Midasin (mdn1) in Schizosaccharomyces pombe

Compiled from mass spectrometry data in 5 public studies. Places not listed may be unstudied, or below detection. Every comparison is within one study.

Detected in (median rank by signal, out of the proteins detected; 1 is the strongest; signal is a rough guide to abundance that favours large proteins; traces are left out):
• cultured cells	rank 860 of 3000 (2 studies, 510 to 1200)

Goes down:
• thiamine (6 h, slp1 repression) vs 0 h, in fission yeast p41-nmt1:slp1 cells grown in EMM: 1.8× (n=4)
• phosphate-free medium for 8 h vs before starvation, in Schizosaccharomyces pombe whole-cell lysates: 1.6×
• phosphate-free medium for 12 h vs before starvation, in Schizosaccharomyces pombe whole-cell lysates: 1.6×
• phosphate-free medium for 24 h vs before starvation, in Schizosaccharomyces pombe whole-cell lysates: 1.9×

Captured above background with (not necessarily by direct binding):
• Hap2-GFP pull-down vs untagged control, in anti-GFP pull-downs from fission yeast cells: quantified only in Hap2-GFP bait (n=3)
• Epe1-GFP pull-down vs untagged control, in anti-GFP pull-downs from Schizosaccharomyces pombe cells: 5.1× (n=3)